**Caenorhabditis elegans CELE_R07E4.3 – Cytochrome b-c1 complex subunit 8 [Q21817]**

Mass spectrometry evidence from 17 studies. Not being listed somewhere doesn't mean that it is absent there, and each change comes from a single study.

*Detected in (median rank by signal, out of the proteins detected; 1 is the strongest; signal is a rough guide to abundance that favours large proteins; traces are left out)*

- whole organism [no. 580 of 3800 (5 studies, 140 to 2100)]
- whole body [no. 1300 of 5100 (3 studies, 440 to 1500)]
- L4 larva [no. 780 of 1700 (1 study)]
- larva [no. 1600 of 3300 (1 study)]
- adult worm [no. 1300 of 2100 (1 study)]
- intestine [no. 1400 of 2100 (1 study)]
- dauer larva [no. 1700 of 3100 (1 study)]
- young adult [no. 2900 of 5200 (2 studies, 2500 to 3200)]

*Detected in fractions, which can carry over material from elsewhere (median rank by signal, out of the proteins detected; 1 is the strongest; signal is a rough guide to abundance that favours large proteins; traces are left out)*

- whole animal, polysomes [no. 260 of 2900 (1 study)]

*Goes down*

- adult day 10 vs adult day 1, in single whole adult Caenorhabditis elegans worms: quantified only in Day 1 (n=10)
- adult day 10 vs adult day 5, in single whole adult Caenorhabditis elegans worms: quantified only in Day 5 (n=10)
- UV-B (60 mJ/cm2, 6 h) vs mock treatment, in whole L1 larvae of Caenorhabditis elegans (wild type N2): 1.6× (n=5)
- UV-B (60 mJ/cm2, 6 h) vs mock treatment, in whole L1 larvae of Caenorhabditis elegans lin-52(n771) mutants: 1.5× (n=5)
- added Sip1 vs no added chaperone, in soluble fraction of lysate from non-synchronized hsp-17 deletion Caenorhabditis elegans heated at 37 °C: 1.7× (n=4)
- added Sip1 vs no added chaperone, in insoluble fraction of lysate from non-synchronized hsp-17 deletion Caenorhabditis elegans heated at 37 °C: 1.7× (n=4)
- day 5 vs day 1 of adulthood, wild type, in whole adult C. elegans worms: 1.8× (n=4)
- day 15 vs day 1 of adulthood, wild type, in whole adult C. elegans worms: 2.1× (n=4)

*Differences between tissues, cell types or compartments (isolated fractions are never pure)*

- gonad vs intestine, tissue pooled from five worms, in Caenorhabditis elegans: 21× lower (n=4)
- gonad vs intestine, in Caenorhabditis elegans: 20× lower (n=3)